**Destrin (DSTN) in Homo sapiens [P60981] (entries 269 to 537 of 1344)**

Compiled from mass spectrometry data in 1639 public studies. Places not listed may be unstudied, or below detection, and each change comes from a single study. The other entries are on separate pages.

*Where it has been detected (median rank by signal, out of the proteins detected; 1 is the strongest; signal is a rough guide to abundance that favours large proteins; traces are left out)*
- lung	no. 340 of 3200 (10 studies, middle half 240 to 670)
- UM-UC-3 cells	no. 390 of 4100 (2 studies, 330 to 450)
- NCI-H1975 cells	no. 450 of 5500 (2 studies, 270 to 630)
- pancreatic tumor stroma	no. 270 of 1900 (1 study)
- MCF7 and T47D cells	no. 520 of 7400 (1 study)
- H1792 cells	no. 330 of 2900 (1 study)
- exocrine pancreas	no. 470 of 5800 (2 studies, 320 to 610)
- MCF7 cells	no. 400 of 4200 (37 studies, middle half 300 to 520)
- Caco-2 cells	no. 410 of 4500 (7 studies, 140 to 1300)
- 143B cells	no. 420 of 4500 (1 study)
- Burkitt lymphoma tumor	no. 430 of 4900 (1 study)
- stratum corneum	no. 370 of 3500 (1 study)
- EBC-1 cells	no. 440 of 5000 (2 studies, 300 to 580)
- TIG-3 cells	no. 510 of 6700 (1 study)
- seminal vesicle	no. 270 of 1800 (1 study)
- A431 cells	no. 490 of 6200 (4 studies, 85 to 1900)
- A431/CCKBR cells	no. 370 of 3500 (1 study)
- SK-OV-3 cells	no. 370 of 3400 (6 studies, 200 to 620)
- JSQ-3 cells	no. 360 of 3300 (1 study)
- IMR-90 cells	no. 550 of 7500 (1 study)
- HK-2 cells (Homo sapiens with Severe acute respiratory syndrome coronavirus 2)	no. 420 of 4300 (1 study)
- temporal artery	no. 410 of 4200 (1 study)
- urinary bladder	no. 350 of 3100 (2 studies, 170 to 540)
- A549-ACE2 cells	no. 480 of 5700 (3 studies, 190 to 880)
- LM3 cells	no. 460 of 5300 (1 study)
- HGEK-16 gingival keratinocytes (Homo sapiens with Aggregatibacter aphrophilus)	no. 370 of 3300 (1 study)
- bladder cancer cell lines	no. 440 of 4900 (1 study)
- iPSC-derived neurons	no. 530 of 6800 (6 studies, 190 to 820)
- perirhinal cortex	no. 450 of 4900 (1 study)
- Panc 10.05 cells	no. 480 of 5500 (1 study)
- pericytes	no. 520 of 6500 (1 study)
- LN-229 cells	no. 290 of 2000 (2 studies, 180 to 400)
- iPSC-derived cardiomyocyte differentiation culture	no. 430 of 4400 (1 study)
- SUM159PT cells	no. 490 of 5600 (5 studies, 180 to 1200)
- cardiac microtissue	no. 380 of 3300 (1 study)
- olfactory mucosa	no. 380 of 3300 (1 study)
- OECM-1 cells	no. 540 of 6700 (1 study)
- HGEK-16 gingival keratinocytes (Homo sapiens with Aggregatibacter aphrophilus with Aggregatibacter actinomycetemcomitans)	no. 380 of 3300 (1 study)
- dermal microvascular endothelial cells	no. 540 of 6700 (2 studies, 340 to 730)
- PL45 cells	no. 330 of 2500 (1 study)
- coronary artery endothelial cells	no. 410 of 3900 (4 studies, 280 to 640)
- cancer cell lines	no. 550 of 6900 (2 studies, 310 to 800)
- PC-3 cells	no. 510 of 5800 (10 studies, middle half 360 to 970)
- SK-N-SH cells (Homo sapiens with Severe acute respiratory syndrome coronavirus 2)	no. 460 of 4600 (1 study)
- meibomian gland carcinoma cells	no. 410 of 3800 (1 study)
- HEK293 Flp-In cells	no. 620 of 8400 (1 study)
- DKFZ-BT66 cells	no. 510 of 5700 (1 study)
- lung microvascular endothelial cells	no. 460 of 4600 (1 study)
- paraganglioma	no. 400 of 3500 (1 study)
- colon	no. 450 of 4300 (9 studies, middle half 300 to 1000)
- ovary	no. 410 of 3600 (2 studies, 360 to 460)
- BT-20 cells	no. 530 of 6000 (2 studies, 270 to 790)
- high-grade glioma	no. 400 of 3500 (2 studies, 400 to 410)
- SK-MEL-239 cells	no. 470 of 4700 (1 study)
- liver sinusoidal endothelial cells	no. 570 of 6800 (1 study)
- medulla oblongata	no. 370 of 2900 (1 study)
- MCF7-TR cells	no. 250 of 1300 (1 study)
- umbilical artery	no. 150 of 500 (1 study)
- HGEK-16 gingival keratinocytes	no. 380 of 3100 (1 study)
- colorectal cancer organoids	no. 470 of 4600 (4 studies, 200 to 620)
- frontal cortex	no. 410 of 3500 (6 studies, 150 to 560)
- MIA PaCa-2 cells	no. 500 of 5100 (13 studies, middle half 460 to 720)
- cultured adipocytes	no. 540 of 6000 (1 study)
- mobilized peripheral blood CD34+ cells	no. 640 of 8300 (1 study)
- skin	no. 350 of 2400 (14 studies, middle half 310 to 480)
- HepaRG cells	no. 330 of 2200 (3 studies, 240 to 1100)
- T24 cells	no. 390 of 3000 (3 studies, 300 to 620)
- cerebral cortex	no. 490 of 4600 (6 studies, 300 to 790)
- low-grade serous ovarian cancer cells	no. 420 of 3400 (1 study)
- RPTEC/TERT1 cells	no. 420 of 3300 (2 studies, 400 to 430)
- brain	no. 490 of 4700 (5 studies, 200 to 850)
- LNCaP cells	no. 510 of 5000 (8 studies, middle half 470 to 670)
- prostate cancer cells	no. 610 of 7100 (3 studies, 320 to 2200)
- HEK293T cells (Homo sapiens with Severe acute respiratory syndrome coronavirus 2)	no. 520 of 5200 (1 study)
- nasal epithelium ALI culture (Homo sapiens with Severe acute respiratory syndrome coronavirus 2)	no. 480 of 4300 (1 study)
- H226 cells	no. 410 of 3100 (1 study)
- temporal lobe	no. 450 of 3800 (1 study)
- glomeruli	no. 250 of 1200 (4 studies, 140 to 330)
- BT12 cells	no. 360 of 2400 (1 study)
- AsPC-1 cells	no. 460 of 4000 (3 studies, 280 to 970)
- H1944 cells	no. 390 of 2700 (1 study)
- KURAMOCHI cells	no. 530 of 5100 (1 study)
- KM12SM cells	no. 610 of 6700 (1 study)
- white matter	no. 340 of 2000 (6 studies, 230 to 510)
- A375 cells	no. 560 of 5600 (14 studies, middle half 340 to 670)
- pancreatic tumor epithelium	no. 420 of 3200 (1 study)
- right atrial appendage	no. 470 of 3900 (1 study)
- colon goblet cells	no. 620 of 6800 (1 study)
- RD cells	no. 660 of 7700 (2 studies, 440 to 900)
- ocular surface	no. 300 of 1600 (1 study)
- frontal lobe	no. 420 of 3000 (1 study)
- AC16 cells (Homo sapiens with Severe acute respiratory syndrome coronavirus 2)	no. 510 of 4400 (1 study)
- visceral adipose tissue	no. 360 of 2300 (3 studies, 250 to 730)
- microglia	no. 650 of 7200 (1 study)
- glomerulus	no. 310 of 1600 (6 studies, 96 to 640)
- 3D intestinal model	no. 250 of 1100 (1 study)
- ES-2 cells	no. 540 of 4800 (1 study)
- ovarian tumor	no. 660 of 7300 (3 studies, 300 to 700)
- limbal epithelial stem cells	no. 500 of 4100 (1 study)
- leukemic stem/progenitor cells	no. 700 of 7800 (1 study)
- Hep3B2.1-7 cells	no. 640 of 6600 (1 study)
- ascending colon	no. 380 of 2300 (1 study)
- KM12C cells	no. 650 of 6800 (1 study)
- skin tumor	no. 640 of 6500 (1 study)
- fibroblastic foci	no. 350 of 2000 (2 studies, 230 to 470)
- MNT-1 cells	no. 600 of 5800 (2 studies, 280 to 930)
- outer annulus fibrosus	no. 310 of 1500 (1 study)
- lymph node	no. 360 of 2000 (1 study)
- heart left ventricle	no. 450 of 3100 (5 studies, 340 to 620)
- MDA-MB-468 cells	no. 600 of 5600 (5 studies, 230 to 960)
- giant cell tumor of bone cells	no. 680 of 7000 (1 study)
- hippocampus	no. 520 of 4100 (4 studies, 290 to 990)
- anus	no. 410 of 2600 (1 study)
- mitral valve	no. 440 of 3000 (1 study)
- embryoid bodies	no. 700 of 7200 (1 study)
- cerebral organoids	no. 600 of 5400 (9 studies, middle half 560 to 670)
- bone marrow stromal stem cells	no. 500 of 3700 (1 study)
- meninges	no. 440 of 2800 (2 studies, 98 to 780)
- SF188 cells	no. 440 of 2800 (1 study)
- SKOV3-IP1 cells	no. 660 of 6300 (1 study)
- dental pulp	no. 250 of 870 (1 study)
- HCA2 fibroblasts	no. 370 of 2000 (1 study)
- epidermis	no. 380 of 2100 (4 studies, 240 to 640)
- induced pluripotent stem cells	no. 710 of 7000 (20 studies, middle half 540 to 1000)
- cortical organoids	no. 590 of 4800 (5 studies, 520 to 2000)
- Ewing sarcoma cells	no. 730 of 7300 (1 study)
- HFFF2 cells (Homo sapiens with Human betaherpesvirus 5)	no. 700 of 6800 (1 study)
- breast	no. 440 of 2600 (5 studies, 180 to 580)
- H4 neuroglioma cells	no. 500 of 3500 (1 study)
- heart	no. 450 of 2800 (5 studies, 180 to 790)
- occipital cortex	no. 530 of 3800 (1 study)
- gastric cancer cell lines	no. 740 of 7500 (1 study)
- Ishikawa cells	no. 630 of 5400 (2 studies, 420 to 840)
- intracranial artery	no. 180 of 420 (1 study)
- choroid plexus organoids	no. 680 of 6300 (1 study)
- endothelial cells	no. 570 of 4300 (1 study)
- MelJuSo cells	no. 610 of 5000 (2 studies, 430 to 800)
- epithelial cells	no. 460 of 2900 (1 study)
- left atrial appendage	no. 400 of 2200 (1 study)
- SH-SY5Y cells	no. 740 of 7300 (14 studies, middle half 620 to 1100)
- intrahepatic cholangiocarcinoma cell lines	no. 450 of 2700 (1 study)
- sperm	no. 500 of 3300 (8 studies, middle half 330 to 660)
- SiHa cells	no. 330 of 1400 (1 study)
- T-ALL cells	no. 610 of 4800 (2 studies, 490 to 720)
- lymphoma cell lines	no. 840 of 9100 (1 study)
- umbilical vein endothelial cells	no. 560 of 4100 (6 studies, 270 to 700)
- HFFF-TERT fibroblasts (Homo sapiens with Human betaherpesvirus 5)	no. 740 of 7000 (2 studies, 550 to 920)
- Hs 578T cells	no. 660 of 5600 (2 studies, 360 to 960)
- striatum	no. 260 of 840 (1 study)
- adipocytes	no. 540 of 3700 (2 studies, 530 to 550)
- SK-MEL-28 cells	no. 740 of 7000 (2 studies, 240 to 1200)
- 3D intestinal model (Homo sapiens with Entamoeba histolytica)	no. 310 of 1200 (1 study)
- A2780 cells	no. 690 of 6100 (4 studies, 620 to 960)
- HAP1 cells	no. 740 of 7000 (12 studies, middle half 600 to 1500)
- SCC61 cells	no. 510 of 3300 (1 study)
- Ewing sarcoma xenograft tumors (Homo sapiens with Mus musculus)	no. 670 of 5600 (1 study)
- ACHN cells	no. 520 of 3400 (1 study)
- air-liquid interface bronchial epithelial cultures (Homo sapiens with Rhinovirus C)	no. 390 of 1900 (1 study)
- SNU-C5 cells (Homo sapiens with Escherichia coli)	no. 860 of 9100 (1 study)
- adrenal gland	no. 710 of 6300 (3 studies, 220 to 1300)
- granulosa cells	no. 570 of 4000 (4 studies, 460 to 630)
- BEAS-2B cells	no. 450 of 2500 (3 studies, 270 to 540)
- MDA-MB-231 cells	no. 580 of 4200 (39 studies, middle half 330 to 820)
- HMC3 cells	no. 820 of 8100 (2 studies, 780 to 850)
- SK-HEP-1 cells	no. 550 of 3600 (1 study)
- SNU-C5 cells	no. 810 of 8000 (1 study)
- MDA-MB-415 cells	no. 580 of 4000 (1 study)
- dermal lymphatic endothelial cells	no. 620 of 4600 (1 study)
- gingival crevicular fluid (Homo sapiens with microbial community)	no. 450 of 2500 (1 study)
- DU145 cells	no. 720 of 6200 (2 studies, 460 to 980)
- endometrial stromal cells	no. 330 of 1300 (1 study)
- tumor-associated macrophages	no. 630 of 4700 (2 studies, 380 to 880)
- WaGa cells (Homo sapiens with Merkel cell polyomavirus)	no. 600 of 4200 (1 study)
- SCC-25 cells	no. 530 of 3300 (1 study)
- RPMI-8226 cells	no. 640 of 4900 (3 studies, 560 to 850)
- appendix	no. 420 of 2000 (1 study)
- lung airway cells	no. 360 of 1500 (1 study)
- fibroblasts (Homo sapiens with Human betaherpesvirus 5)	no. 770 of 6900 (1 study)
- NCI-H2030 cells	no. 700 of 5600 (2 studies, 650 to 750)
- honeycomb cyst airway	no. 560 of 3500 (1 study)
- Huh7 cells (Homo sapiens with Dengue virus)	no. 400 of 1800 (1 study)
- SK-N-SH cells (Homo sapiens with West Nile virus)	no. 530 of 3200 (1 study)
- IGROV1 cells	no. 680 of 5200 (1 study)
- HPAC cells	no. 460 of 2400 (3 studies, 410 to 570)
- subplate	no. 270 of 830 (1 study)
- glioblastoma stem cells	no. 550 of 3400 (1 study)
- OVCAR-8 cells	no. 740 of 6000 (3 studies, 620 to 1200)
- myoblasts (Homo sapiens with Zika virus)	no. 540 of 3300 (1 study)
- differentiated neural progenitor cells	no. 730 of 5900 (1 study)
- podocytes	no. 490 of 2700 (2 studies, 180 to 800)
- esophageal epithelium	no. 480 of 2500 (1 study)
- bile	no. 430 of 2000 (2 studies, 310 to 550)
- cervical squamous cell carcinoma cells	no. 760 of 6300 (1 study)
- dermal interstitial fluid	no. 340 of 1300 (1 study)
- iPS cells	no. 550 of 3400 (5 studies, 350 to 620)
- lung fibroblasts on scaffold	no. 190 of 390 (1 study)
- astrocytes	no. 600 of 4000 (3 studies, 570 to 780)
- sputum	no. 410 of 1800 (3 studies, 400 to 1200)
- colorectal adenoma	no. 690 of 5200 (2 studies, 520 to 870)
- BT-549 cells	no. 740 of 5900 (4 studies, 270 to 1300)
- HCT116 cells	no. 700 of 5300 (33 studies, middle half 480 to 1000)
- OPM-2 cells	no. 870 of 8100 (1 study)
- HepG2 cells	no. 750 of 6000 (20 studies, middle half 490 to 1300)
- kidney organoids	no. 600 of 3800 (2 studies, 600 to 610)
- VCaP cells	no. 770 of 6300 (2 studies, 340 to 1200)
- 2102Ep cells	no. 550 of 3200 (1 study)
- internal thoracic artery endothelial cells	no. 540 of 3000 (1 study)
- cortex-derived Silk-Ovarioids	no. 240 of 580 (1 study)
- astrocytes (Homo sapiens with Severe acute respiratory syndrome coronavirus 2)	no. 730 of 5600 (1 study)
- OCI cells	no. 530 of 2900 (1 study)
- U-87 MG cells	no. 840 of 7400 (3 studies, 620 to 1100)
- abdominal aorta	no. 240 of 600 (1 study)
- SW480 and SW620 cells	no. 600 of 3700 (1 study)
- tear fluid and conjunctival cells	no. 330 of 1100 (1 study)
- inner annulus fibrosus	no. 310 of 970 (1 study)
- NP/inner annulus fibrosus	no. 310 of 990 (1 study)
- iPSC-derived neuronal cells	no. 870 of 7600 (1 study)
- patient-derived glioblastoma cells	no. 630 of 4100 (1 study)
- CHLA-266 cells	no. 520 of 2700 (1 study)
- nucleus pulposus	no. 290 of 830 (1 study)
- SW48 cells	no. 580 of 3400 (1 study)
- SK-N-SH cells (Homo sapiens with Japanese encephalitis virus)	no. 560 of 3200 (1 study)
- dermis	no. 480 of 2300 (3 studies, 420 to 670)
- CCRF-CEM cells	no. 600 of 3600 (1 study)
- iPSC-derived retinal pigment epithelium	no. 870 of 7600 (1 study)
- OVCAR-3 cells	no. 860 of 7300 (3 studies, 180 to 1600)
- trophoblast stem cells	no. 730 of 5200 (2 studies, 290 to 1200)
- breast tumor	no. 650 of 4100 (7 studies, 240 to 1400)
- hematopoietic stem cells	no. 600 of 3500 (1 study)
- Huh7 cells (Homo sapiens with Severe acute respiratory syndrome coronavirus 2)	no. 790 of 5900 (2 studies, 260 to 1300)
- H9 embryonic stem cells	no. 690 of 4600 (1 study)
- 293T cells (Homo sapiens with Severe acute respiratory syndrome coronavirus 2)	no. 900 of 7600 (1 study)
- oral squamous cell carcinoma	no. 700 of 4600 (1 study)
- thyroid gland	no. 650 of 4000 (3 studies, 600 to 660)
- pericytes (Homo sapiens with Human immunodeficiency virus 1 with Severe acute respiratory syndrome coronavirus 2)	no. 830 of 6500 (1 study)
- cerebellar white matter	no. 310 of 890 (1 study)
- CuFi-5 cells	no. 630 of 3700 (1 study)
- medulla-derived Silk-Ovarioids	no. 250 of 580 (1 study)
- iPSC-derived cardiac cells	no. 860 of 6800 (1 study)
- triple-negative breast cancer cells	no. 500 of 2300 (1 study)
- pancreatic ductal adenocarcinoma cells	no. 390 of 1400 (1 study)
- NT2 cells	no. 820 of 6100 (2 studies, 500 to 1100)
- mature scar	no. 390 of 1400 (1 study)
- small airway	no. 540 of 2600 (1 study)
- trophectoderm stem cells	no. 580 of 3000 (1 study)
- myoblasts	no. 550 of 2700 (2 studies, 450 to 640)
- cultured cancer cells	no. 970 of 8300 (1 study)
- sural nerve	no. 320 of 920 (1 study)
- OVSAHO cells	no. 750 of 5000 (1 study)
- A673 cells	no. 820 of 5900 (2 studies, 740 to 900)
- primary hepatocytes	no. 750 of 4900 (3 studies, 510 to 1100)
- Caco-2 cells (Homo sapiens with Severe acute respiratory syndrome coronavirus 2)	no. 760 of 5100 (4 studies, 350 to 1300)
- pericytes (Homo sapiens with Severe acute respiratory syndrome coronavirus 2)	no. 860 of 6500 (1 study)
- parietal cortex	no. 650 of 3700 (1 study)
- HEK293 cells	no. 790 of 5500 (52 studies, middle half 580 to 1200)
- kidney cortex	no. 730 of 4600 (2 studies, 720 to 740)
- RT-112 cells	no. 550 of 2600 (2 studies, 110 to 980)
- MEG-01 cells	no. 920 of 7300 (2 studies, 220 to 1600)
- 1BR3-hTERT cells	no. 930 of 7400 (1 study)
- hepatocyte spheroids	no. 610 of 3200 (3 studies, 490 to 800)
- brain microvascular endothelial cells	no. 750 of 4900 (5 studies, 390 to 1000)
- LOUCY cells	no. 650 of 3600 (1 study)
- bone marrow mesenchymal stem cells	no. 690 of 4000 (3 studies, 280 to 940)
- NBL-S cells	no. 680 of 3900 (1 study)
- spinal cord	no. 310 of 820 (1 study)
- gastric tumor tissue	no. 420 of 1500 (1 study)
- Calu-3 cells (Homo sapiens with Severe acute respiratory syndrome coronavirus 2)	no. 940 of 7400 (4 studies, 720 to 1400)
- Jurkat cells	no. 820 of 5600 (19 studies, middle half 560 to 1100)
- MKL-1 cells (Homo sapiens with Merkel cell polyomavirus)	no. 680 of 3900 (1 study)